**Protein changes in a Chlamydomonas reinhardtii phototropin mutant compared with wild type**

Phototropin is a blue-light photoreceptor whose LOV domains sense light and activate a C-terminal serine/threonine kinase; in Chlamydomonas this study found that it suppresses starch accumulation under blue light, a role beyond its previously described light responses. A phot mutant and its parental strain CC-125 were grown photoautotrophically in high-salt medium under continuous low white light, and whole-cell proteomes were compared by label-free LC-MS/MS.

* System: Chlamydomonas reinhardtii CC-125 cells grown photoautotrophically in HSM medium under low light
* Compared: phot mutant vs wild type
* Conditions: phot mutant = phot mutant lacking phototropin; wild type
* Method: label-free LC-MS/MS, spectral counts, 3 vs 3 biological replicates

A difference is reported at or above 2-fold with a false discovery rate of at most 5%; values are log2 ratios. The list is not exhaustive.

Of 2474 proteins compared, 9 were higher and 8 lower in “phot mutant” than in “wild type”.

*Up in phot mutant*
* CHLRE_12g485150v5, Glyceraldehyde-3-phosphate dehydrogenase  +4.2, 3/3 agree, q=0.0004
* CHLRE_13g592200v5, glutamate synthase (NADH)  +2.6, 3/3 agree, q=0.02

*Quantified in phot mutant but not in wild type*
* CHLRE_18g750047v5, Uncharacterized protein  3/3 replicates
* CHLRE_12g512300v5, Lipoxygenase  3/3 replicates
* CHLRE_12g544450v5, Flagellar associated protein  3/3 replicates
* CHLRE_01g053000v5, Glycerol-3-phosphate dehydrogenase [NAD(+)]  3/3 replicates
* CHLRE_10g421300v5, Uncharacterized protein  3/3 replicates
* CHLRE_11g480250v5, Fungal lipase-type domain-containing protein  3/3 replicates
* CHLRE_06g269650v5, CBM20 domain-containing protein  3/3 replicates

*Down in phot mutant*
* CHLRE_14g616700v5, Uncharacterized protein  -4.3, 3/3 agree, q=0.005
* CHLRE_09g392867v5, Uncharacterized protein  -3.0, 3/3 agree, q=3e-05
* CHLRE_01g044800v5, formate C-acetyltransferase  -1.5, 3/3 agree, q=0.006

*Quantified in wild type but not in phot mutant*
* PHOT, Phototropin  3/3 replicates
* CHLRE_16g661750v5, Calcium/calmodulin-dependent protein kinase II association-domain domain-containing protein  3/3 replicates
* CHLRE_09g396438v5, Uncharacterized protein  3/3 replicates
* CHLRE_09g391023v5, Serine/threonine-protein phosphatase  3/3 replicates
* CHLRE_02g093750v5, Thioredoxin domain-containing protein  3/3 replicates

Phototropin itself was detected only in wild-type cells, as expected for the mutant. The largest measured fold increase in the mutant is a glyceraldehyde-3-phosphate dehydrogenase (the chloroplast Calvin–Benson cycle isoform GAP1), and a glycerol-3-phosphate dehydrogenase and a protein with a CBM20 starch-binding domain were detected only in the mutant. Because one mutant line is compared with its parent, some of the smaller changes could reflect differences between strains rather than loss of phototropin.